## Mus musculus CGG triplet repeat-binding protein 1 (Cggbp1) [Q8BHG9]

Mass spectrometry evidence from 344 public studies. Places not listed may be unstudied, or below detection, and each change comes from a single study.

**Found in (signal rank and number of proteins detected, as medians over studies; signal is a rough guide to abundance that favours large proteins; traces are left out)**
- pancreatic cancer organoids: #740 of 5100 (1 study)
- femur: #1100 of 6200 (1 study)
- RAW264.7 cells (Mus musculus with Streptococcus suis): #760 of 2800 (1 study)
- inhibitory forebrain neurons: #940 of 3800 (1 study)
- B cells: #1200 of 6000 (3 studies, 700 to 3000)
- intestinal crypts: #1000 of 4100 (1 study)
- bone marrow inflammatory monocytes: #1300 of 6700 (1 study)
- leukemia stem cells: #1200 of 6100 (2 studies, 960 to 1500)
- CD4+ T cells: #1300 of 6100 (9 studies, middle half 950 to 1600)
- glomerular endothelial cells: #1000 of 4000 (1 study)
- peritoneal exudate cells: #1200 of 4700 (1 study)
- pelvis: #1300 of 6100 (1 study)
- type II pneumocytes: #700 of 1600 (1 study)
- spleen B cells: #1300 of 5900 (2 studies)
- forearm bone: #1400 of 6400 (1 study)
- microglia: #1400 of 6700 (6 studies, 1000 to 4800)
- bone marrow pro/pre-B cells: #1200 of 4200 (1 study)
- pluripotent stem cells: #1500 of 7000 (1 study)
- marginal zone B cells: #1300 of 4900 (1 study)
- kidney glomerulus: #1700 of 8800 (1 study)
- splenic marginal zone B cells: #1300 of 4900 (1 study)
- MEF cells: #1300 of 5100 (1 study)
- CD8+ T cells: #1500 of 6700 (12 studies, middle half 1400 to 2000)
- hematopoietic progenitor cells: #1600 of 6600 (1 study)
- Hoxb8 progenitor cells: #1400 of 4800 (1 study)
- blood basophils: #1200 of 3700 (1 study)
- cortical projection neurons: #780 of 1400 (1 study)
- thymus: #1800 of 7900 (2 studies, 1400 to 2200)
- colon (Mus musculus with Citrobacter rodentium): #1400 of 4700 (1 study)
- Neuro-2a cells: #1800 of 6900 (3 studies, 1300 to 1800)
- activated B cells: #1900 of 7800 (2 studies, 1500 to 2200)
- spleen T cells: #1200 of 3300 (1 study)
- lineage-negative bone marrow cells: #1400 of 4000 (1 study)
- preMegE bone marrow progenitors: #1400 of 4200 (1 study)
- blood progenitor cells: #2000 of 8300 (1 study)
- blood myeloid cells: #1700 of 6000 (1 study)
- embryonic stem cells: #1600 of 5000 (25 studies, middle half 1300 to 2000)
- hepatoma cells: #2100 of 8600 (1 study)
- lung adenocarcinoma cells: #1700 of 5500 (1 study)
- bone marrow neutrophils: #1500 of 4000 (3 studies, 1100 to 1900)
- neuroblastoma tumor: #2200 of 8200 (2 studies, 2000 to 2300)
- pre-B cells: #1300 of 3000 (2 studies, 1200 to 1500)
- bone marrow monocytes: #1600 of 4100 (1 study)
- intestine: #2100 of 7600 (3 studies, 1600 to 3100)
- glomeruli: #2400 of 9700 (1 study)
- peritoneal macrophages: #2000 of 6800 (1 study)
- T cells: #2000 of 6800 (2 studies, 1800 to 2300)
- CLU177 cells: #1600 of 4100 (1 study)
- mesangial cells: #1500 of 3500 (1 study)
- neural retina: #2000 of 6200 (2 studies, 1800 to 2200)
- spleen: #2000 of 6600 (11 studies, middle half 1700 to 2200)
- activated splenocytes: #1800 of 5000 (1 study)
- natural killer cells: #1700 of 4600 (2 studies, 1700 to 1800)
- head: #1900 of 5800 (1 study)
- BMA3.1A7 cells: #1900 of 5500 (1 study)
- KP-1 cells: #1600 of 3600 (1 study)
- bone marrow: #2000 of 6200 (3 studies, 1700 to 3500)
- cytotoxic T cells: #2100 of 6600 (5 studies, 1900 to 2500)
- muscle stem cells: #2000 of 5900 (2 studies, 1800 to 2200)
- glomerulus: #2100 of 6100 (3 studies, 690 to 2600)
- liver sinusoidal endothelial cells: #2200 of 6500 (1 study)
- Hoxb8-FL cells: #1400 of 2600 (1 study)
- AML cells: #2100 of 5600 (1 study)
- Th2 cells: #2400 of 7200 (2 studies, 2100 to 2600)
- preCFU-E bone marrow progenitors: #1900 of 4400 (1 study)
- somites: #2500 of 7500 (1 study)
- ovary: #2400 of 6900 (2 studies, 1500 to 3200)
- posterior presomitic mesoderm: #2500 of 7400 (1 study)
- hepatocytes: #2300 of 6600 (3 studies, 2000 to 4500)
- cerebellum: #2300 of 6300 (6 studies, 510 to 4000)
- embryonic cerebral cortex: #2300 of 6200 (2 studies, 1800 to 2800)
- skeletal muscle: #2400 of 6500 (3 studies, 1900 to 4400)
- lymph node T cells: #2500 of 7000 (1 study)
- neocortex: #2100 of 5100 (1 study)
- cardiac outflow tract: #2400 of 6200 (1 study)
- retina: #2000 of 4600 (8 studies, middle half 1200 to 2200)
- naive CD8+ T cells: #2000 of 4700 (2 studies, 1900 to 2200)
- renal proximal tubule cells: #1300 of 2000 (1 study)
- small cell lung cancer cells: #2300 of 5700 (1 study)
- pancreatic epithelial cells: #2300 of 5400 (1 study)
- KPK cells: #1900 of 3700 (1 study)
- lung: #2400 of 6000 (14 studies, middle half 2200 to 3100)
- synovial fluid cells: #1800 of 3100 (1 study)
- CGR8 cells: #2500 of 6000 (1 study)
- Hoxb8-derived neutrophils: #2000 of 3900 (1 study)
- kidney medullary cells: #2100 of 4200 (1 study)
- peritoneal mast cells: #2200 of 4700 (1 study)
- neural stem cells: #2000 of 4000 (3 studies, 1400 to 2200)
- testis: #3000 of 8900 (2 studies, 2100 to 3900)
- embryo: #2400 of 5700 (1 study)
- anterior presomitic mesoderm: #2800 of 7500 (1 study)
- macrophages: #2400 of 5500 (2 studies, 2100 to 2700)
- gastruloids: #2300 of 5000 (1 study)
- calvaria: #2200 of 4600 (1 study)
- embryonic fibroblasts: #2600 of 6500 (18 studies, middle half 2100 to 3100)
- BV-2 cells: #2600 of 6200 (3 studies, 2100 to 3900)
- astrocytes: #2600 of 6200 (1 study)
- retinal progenitor cells: #2300 of 4700 (1 study)
- T-cell blasts: #2200 of 4100 (1 study)
- activated CD4+ T cells: #2300 of 4400 (1 study)
- colon epithelium (Mus musculus with Citrobacter rodentium): #2700 of 6300 (1 study)
- MutuDC cells: #2800 of 6400 (1 study)
- RAW264.7 cells: #2500 of 5300 (3 studies, 1800 to 2500)
- NIH-3T3 cells: #2600 of 5700 (5 studies, 1700 to 3300)
- GT1-7 cells: #2100 of 3700 (1 study)
- blastocyst: #2300 of 4400 (3 studies, 2100 to 2400)
- bone marrow-derived macrophages: #2800 of 6300 (6 studies, 2100 to 3500)
- γδT17 cells: #2800 of 6100 (1 study)
- colon: #3100 of 7500 (5 studies, 1900 to 4100)
- lung tumor: #2500 of 5000 (2 studies, 1500 to 3600)
- embryo head: #3100 of 7400 (1 study)
- B16-F10 cells: #3100 of 7400 (1 study)
- naive CD4+ T cells: #2300 of 3800 (3 studies, 1800 to 2700)
- immortalized bone marrow-derived macrophages: #2400 of 4400 (5 studies, 1700 to 2900)
- sciatic nerve: #3100 of 7000 (3 studies, 2100 to 4700)
- peripheral nerve: #2000 of 2900 (1 study)
- pancreatic cancer cells: #3200 of 7100 (1 study)
- heart: #2900 of 5700 (4 studies, 2000 to 3700)
- intestinal organoids: #2800 of 5300 (2 studies, 2400 to 3100)
- J774A.1 cells: #2900 of 5900 (1 study)
- cultured microglia: #3200 of 7000 (1 study)
- preosteoclasts: #2800 of 5600 (1 study)
- aorta: #2500 of 4200 (2 studies, 2400 to 2600)
- mIMCD-3 cells: #2700 of 5100 (2 studies, 2300 to 3200)
- IMG microglial cells: #3400 of 7700 (2 studies)
- muscle: #2300 of 3500 (1 study)
- spinal cord neural stem cells: #2800 of 5400 (1 study)
- jejunum: #3200 of 6700 (2 studies, 2500 to 3900)
- colon epithelial cells: #3200 of 6800 (3 studies, 3000 to 4700)
- Ba/F3 cells: #2900 of 5300 (2 studies, 2800 to 3000)
- forebrain excitatory neurons: #2700 of 4700 (1 study)
- C2C12 cells: #3400 of 7200 (1 study)
- cortical neurons (Mus musculus with West Nile virus): #2800 of 4800 (1 study)
- fibroblasts: #3200 of 6400 (2 studies, 2700 to 3700)
- brain endothelial cells: #3200 of 6400 (2 studies, 3100 to 3400)
- primary myoblasts: #3200 of 6000 (1 study)
- tenocytes: #3200 of 6200 (1 study)
- alveolar macrophages: #2600 of 4000 (1 study)
- mast cells: #3400 of 6600 (1 study)
- cortical GFP-negative cells: #2800 of 4700 (1 study)
- sublingual gland: #2600 of 3900 (1 study)
- kidney: #3500 of 6700 (10 studies, middle half 2300 to 4900)
- Paneth cells: #2900 of 4600 (1 study)
- Paneth cells (Mus musculus with Salmonella enterica): #2900 of 4600 (1 study)
- cortical neurons: #3400 of 6200 (4 studies, 1100 to 3700)
- podocytes: #3200 of 5500 (2 studies, 2400 to 4000)
- lung neutrophils: #2800 of 4200 (1 study)
- liver-recruited macrophages: #3000 of 4600 (1 study)
- stomach: #4000 of 8000 (2 studies, 2700 to 5200)
- splenic red pulp macrophages: #3600 of 6400 (1 study)
- large intestine: #3800 of 7300 (1 study)
- liver: #3600 of 6500 (25 studies, middle half 2600 to 4300)
- epididymal white adipose tissue: #3500 of 6100 (2 studies, 3000 to 4000)
- iKras PDAC cells: #3300 of 5100 (1 study)
- LLC cells: #3400 of 5500 (1 study)
- bEnd.3 cells: #3400 of 5300 (2 studies, 3200 to 3500)
- pancreas: #4000 of 7400 (2 studies)
- Hepa 1-6 cells: #3600 of 6100 (2 studies, 2400 to 4800)
- Th17 cells: #3600 of 6000 (1 study)
- NSC-34 cells: #3800 of 6300 (1 study)
- spinal cord stem cell cultures: #3300 of 4900 (1 study)
- brown adipose tissue: #3700 of 6000 (4 studies, 2300 to 4500)
- MH22a cells: #3800 of 6300 (1 study)
- intestinal epithelial cells: #4100 of 7300 (1 study)
- LM3 cells: #3700 of 5800 (1 study)
- spermatocytes: #4200 of 7000 (1 study)
- spinal cord macrophages: #4600 of 8400 (1 study)
- small intestine: #4100 of 6900 (1 study)
- pancreatic islets: #3900 of 5900 (3 studies, 3200 to 4700)
- lung fibroblasts: #4200 of 7100 (1 study)
- spermatogonia: #4000 of 5900 (2 studies, 3000 to 5000)
- ML-1 cells: #4300 of 7000 (1 study)
- hippocampus: #4300 of 6800 (1 study)
- E0771 cells: #4000 of 6000 (1 study)
- diaphragm: #4100 of 6100 (1 study)
- gonadal adipose tissue: #4200 of 6400 (1 study)
- distal colon: #4100 of 6000 (1 study)
- MIN6 cells: #4900 of 8300 (1 study)
- N9 microglia: #4300 of 6300 (1 study)
- adipose tissue: #4300 of 6500 (1 study)
- kidney tubules: #4400 of 6600 (1 study)
- cortex: #4400 of 6700 (1 study)
- ileum: #4200 of 6100 (1 study)
- subcutaneous adipose tissue: #5100 of 8700 (1 study)
- visceral adipose tissue: #5200 of 8700 (1 study)
- brain: #5200 of 8300 (5 studies, 4100 to 6500)
- gonadal white adipocytes: #5100 of 7600 (1 study)
- thalamus: #5700 of 8800 (1 study)
- hippocampal neurons: #5400 of 8000 (1 study)
- thoracic aorta: #5500 of 7900 (1 study)

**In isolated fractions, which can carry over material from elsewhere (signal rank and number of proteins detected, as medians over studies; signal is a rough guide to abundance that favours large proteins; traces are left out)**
- embryonic stem cells, acid-extracted histones: #270 of 1200 (1 study)
- embryonic stem cells, nuclear extract: #660 of 3800 (1 study)
- embryonic stem cells, nucleus: #1100 of 6700 (1 study)
- embryonic stem cells, chromatin: #810 of 3400 (6 studies, 480 to 880)
- brain microvessels, microvascular fragments: #1400 of 9100 (1 study)
- early differentiated embryonic stem cells, chromatin: #990 of 4200 (1 study)
- pluripotent stem cells, chromatin: #1600 of 5600 (1 study)
- lung, nuclear extract: #2100 of 7400 (1 study)

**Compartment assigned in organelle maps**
- nucleus, including nuclear pore complex: cortical neurons
- nuclear pore complex/nuclear: primary neurons
- nuclear chromatin: E14TG2a cells
- chromatin: E14TG2a cells

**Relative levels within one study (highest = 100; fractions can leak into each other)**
- glomerular endothelial cells 100, mesangial cells 53, podocytes 17
- blastocyst 100, morula 98, late 2-cell embryo 65, 4-cell embryo 52, down to 8-cell embryo 46
- microglia 100, BV-2 cells 8, cultured microglia 7
- small intestine 100, liver 86, kidney 85, spleen 75, down to stomach 36
- fractions of neural stem cells: nucleus 100, whole 61, cytosol 37
- cerebellum 100, olfactory bulb 46, septum 26, tectum 21, down to striatum 18

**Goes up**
- mouse C3H10T1/2 cells; Acly shRNA knockdown vs control: 1.7× (n=3)
- CD8 T cells from spleen of mice; Ant2 knockout vs wild type: quantified only in Ant2 knockout (n=5)
- decellularized extracellular matrix of colon from mice; DSS colitis day 80 vs healthy: 2.6× (n=5)
- chromatin purified by SPACE from 46C mouse embryonic stem cells; 2i + LIF medium vs serum + LIF medium: 2.7× (n=2)
- 46C mouse embryonic stem cells; 2i + LIF medium vs serum + LIF medium: 1.8× (n=2)
- immortalized mouse macrophages (wild type); LPS (6 h) vs untreated: 2.5× (n=3)
- immortalized mouse macrophages (wild type); LPS (24 h) vs untreated: 2.7× (n=3)
- immortalized mouse macrophages with CRISPR MARCKS knockout; LPS (6 h) vs untreated, in MARCKS knockout cells: 2.2× (n=3)
- immortalized mouse macrophages with CRISPR MARCKS knockout; LPS (24 h) vs untreated, in MARCKS knockout cells: 2.8× (n=3)
- intestinal epithelial cells isolated from the colon of mice; wild-type Citrobacter rodentium infection vs uninfected: 1.3× (n=2)
- mouse MH22a hepatoma cells; tirapazamine-resistant subline (kept in 5 µM tirapazamine) vs parental line: 1.4× (n=3)

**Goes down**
- primary B cells from mouse lymph nodes, activated in culture; LPS + IL-4 stimulation vs naive: 2.8× (n=3)
- CD19+ B cells sorted from lymph nodes of adult C57BL/6 mice; LPS and IL-4 (24 h) vs naive: 1.6× (n=3)
- splenic CD23+ B cells from mice, purified and stimulated in vitro; TLR9 ligand added vs none, in wild-type B cells stimulated with anti-IgM and anti-CD40: 1.5× (n=4)
- splenic CD23+ B cells from mice, purified and stimulated in vitro; TLR9 ligand added vs none, in Rock1 knockout B cells stimulated with anti-IgM and anti-CD40: 1.5× (n=4)
- B cells purified from lymph nodes of adult C57BL/6 mice; anti-CD40 + IL-4 (40 h) vs naive: 1.5× (n=3)
- B cells purified from lymph nodes of adult C57BL/6 mice; anti-IgM (40 h) vs naive: 1.6× (n=3)
- B cells purified from lymph nodes of adult C57BL/6 mice; anti-IgM + anti-CD40 (40 h) vs naive: 1.7× (n=3)
- B cells purified from lymph nodes of adult C57BL/6 mice; anti-IgM + anti-CD40 + IL-4 (40 h) vs naive: 1.5× (n=3)
- single pre-implantation mouse embryos; mTOR inhibitor (5 days) vs normal E4.5: 1.6× (n=4)
- cytoplasmic fraction of bone marrow cells from INR leukemic mice co-cultured with bone marrow endothelial cells; Compound 27 Elovl1 inhibitor (5 days) vs vehicle: 1.6× (n=3)
- primary CD4+ T cells from mice transduced with an empty vector; CD3/CD28 activation for 48 h vs non-stimulated, empty vector: 1.9× (n=4)
- CD8+ T cells from wild-type mice; CD3/CD28 stimulation for 48 h vs not stimulated, Foxk1 knockout: 2.3× (n=4)
- EpCAM+ colonic epithelial cells sorted from distal colon of C57BL/6 mice; wild-type C. rodentium-attached cells (6 dpi) vs uninfected: 1.5× (n=3)
- EpCAM+ colonic epithelial cells sorted from distal colon of C57BL/6 mice; CRM12 C. rodentium-attached cells (6 dpi) vs uninfected: 1.7× (n=3)
- mouse embryonic fibroblasts and early iPSC colonies during reprogramming with Yamanaka factors; CYLD-deficient vs wild-type, day 3 of reprogramming: 1.8× (n=3)
- mouse embryonic fibroblasts and early iPSC colonies during reprogramming with Yamanaka factors; CYLD-deficient vs wild-type, day 4 of reprogramming: 1.7× (n=3)
- mouse embryonic fibroblasts and early iPSC colonies during reprogramming with Yamanaka factors; day 3 vs day 0 of reprogramming, wild-type: 1.6× (n=3)
- mouse embryonic stem cells (E14TG2a) differentiated towards epiblast-like cells; 48 h of epiblast-like cell induction vs untreated: 2.1× (n=4)
- mouse embryonic stem cells (E14TG2a) differentiated towards epiblast-like cells; 72 h of epiblast-like cell induction vs untreated: 2.7× (n=4)
- mouse E14Tg2a embryonic stem cells; serum/LIF steady state vs 2iL ground state: 2.1× (n=3)
- mouse E14Tg2a embryonic stem cells; epiblast-like stem cells (72 h) vs 2iL ground state: 2.3× (n=3)
- mouse E14Tg2a embryonic stem cells; 2iL to serum/LIF for 3 days vs 2iL: 2.3× (n=3)
- mouse E14Tg2a embryonic stem cells; 2iL to serum/LIF for 7 days vs 2iL: 2.2× (n=3)
- mouse E14Tg2a embryonic stem cells; PD0325901 only (CHIR99021 withdrawn) for 3 days vs 2iL: 1.5× (n=3)
- neutrophils differentiated from mouse Hoxb8 cells for 4 days vs mouse Hoxb8 cell-derived progenitors, before differentiation; day 4 neutrophils vs day 0 progenitors, control cells: 1.5× (n=3)
- immortalized bone-marrow-derived macrophages from mice; transfected Kdo2-lipid A (1 ng/mL, 24 h) vs untreated: 1.7× (n=3)
- mini-gut organoids grown from mouse Lgr5+ intestinal stem cells in Matrigel; differentiated enterocyte-like state (Wnt inhibition with IWP-2) vs crypt-like state (Wnt stimulation with CHIR99021): 1.5× (n=3)
- mini-gut organoids grown in Matrigel from mouse Lgr5+ intestinal stem cells; differentiated (Wnt inhibition, IWP-2) vs crypt-like (Wnt stimulation, CHIR99021): 1.5× (n=3)
- kidney of C57BL/6J mice; 4 weeks vs 1 week of age: 1.5× (n=10)
- kidney of male mice; ischemia-reperfusion injury vs sham, both on methionine-deprived diet: 1.6× (n=3)
- liver of C57BL/6J mice; 4 weeks vs 1 week of age: 1.6× (n=10)
- liver of mice; liver-specific Lonp1 knockout vs wild type: 1.7× (n=3)
- naive CD4+ T cells purified from spleens of mice; 24 h activation with anti-CD3/CD28 vs resting, young mice: 2.5× (n=3)
- pancreatic islets of female mice; beta-cell Vps41 knockout vs floxed control: 2× (n=3)
- primary hepatocytes isolated from liver of adult male C57BL/6NTac mice and 2D-cultured vs liver of adult male C57BL/6NTac mice; 24 h 2D culture of primary hepatocytes vs whole liver: 4× (n=8)
- sorted male germ cells from mouse testis; early diplotene vs late pachytene spermatocytes: 5.1× (n=3)
- subcutaneous white adipose tissue of male C57BL/6J mice; cold (5 °C) vs thermoneutral (30 °C), 3 weeks: 1.5× (n=5)

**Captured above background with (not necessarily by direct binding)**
- anti-HA pull-downs from mouse B3 pre-B cells; HA-IKZF1 wild-type pull-down vs control cells pull-down: 16× (n=3)
- streptavidin pull-downs of EdU-labelled DNA-bound proteins from murine polyomavirus-infected C57 mouse embryonic fibroblasts; EdU pulse vs DMSO control, harvested immediately: 14× (n=5)
- streptavidin pull-downs of EdU-labelled DNA-bound proteins from murine polyomavirus-infected C57 mouse embryonic fibroblasts; EdU pulse-chase (2 h) vs DMSO control with 2 h chase: 4× (n=5)

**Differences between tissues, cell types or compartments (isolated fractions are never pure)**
- Mus musculus; cerebellum vs frontal cortex: 4.5× higher (n=8)
- FACS-sorted cells from mouse embryonic stem cell-derived gastruloids; BFP-positive vs reporter-negative cells: 1.8× higher (n=3)
- mouse neural stem cells; nucleus vs cytosol: 2.4× higher (n=4)
- Mus musculus; podocytes vs endothelial cells: 4.7× lower (n=5)
- Mus musculus; preCFU-E vs preMegE, both wild type: 1.6× lower (n=3)
- Mus musculus T-cell blasts; TIS vs parental cell lysate: quantified only in CD4 T cells (n=3)

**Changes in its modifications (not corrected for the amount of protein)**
- S164 phosphorylation (Q8BHG9): mouse Ba/F3 pro-B cells expressing JAK2; ruxolitinib and EPO vs EPO alone, wild-type JAK2: 1.8× higher (n=4)
- S164 phosphorylation (Q8BHG9): mouse embryonic stem cells grown in SILAC medium; cisplatin (5 µM, 4 h) vs untreated: 4.9× higher (n=6)
- S164 phosphorylation (Q8BHG9): mouse embryonic stem cells grown in SILAC medium; etoposide (0.5 µM, 4 h) vs untreated: 12× higher (n=2)
- S56 phosphorylation (Q8BHG9): mouse embryonic stem cells (E14TG2a) differentiated towards epiblast-like cells; 72 h of epiblast-like cell induction vs untreated: 2.9× lower (n=4)